## FAM134C-GFP overexpression in wild-type human induced neurons

FAM134C (RETREG3) is an ER-phagy receptor that links ER membranes to autophagosomes. Wild-type H9 stem cells were given a piggyBac transgene expressing FAM134C-GFP, converted to induced neurons, and harvested on day 12. Their whole-cell proteomes were compared with those of unmodified wild-type iNeurons.

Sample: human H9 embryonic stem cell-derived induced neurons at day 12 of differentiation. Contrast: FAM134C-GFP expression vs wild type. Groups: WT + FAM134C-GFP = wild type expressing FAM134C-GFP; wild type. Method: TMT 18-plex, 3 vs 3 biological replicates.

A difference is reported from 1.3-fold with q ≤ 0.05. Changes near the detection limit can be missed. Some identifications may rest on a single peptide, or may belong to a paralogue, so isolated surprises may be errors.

Of 6198 proteins compared, 6 were higher and 2 lower in “WT + FAM134C-GFP” than in “wild type”.

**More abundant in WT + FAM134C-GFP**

| Symbol | Protein id | Factor |
| --- | --- | --- |
| RETREG3 | Q86VR2 | 1.8x |
| FTH1 | P02794 | 1.5x |
| TMEM256 | Q8N2U0 | 1.5x |
| CADM2 | Q8N3J6 | 1.4x |
| LDB3 | O75112 | 1.3x |
| TNC | P24821 | 1.3x |

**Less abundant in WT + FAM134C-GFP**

| Gene name | Protein id | Factor |
| --- | --- | --- |
| CRABP1 | P29762 | 1.6x |
| PCNA | P12004 | 1.3x |

Few proteins change significantly, and RETREG3 is among those that rise, consistent with the added transgene. Adding FAM134C-GFP on top of the endogenous protein leaves the ER proteome broadly unchanged in wild-type neurons.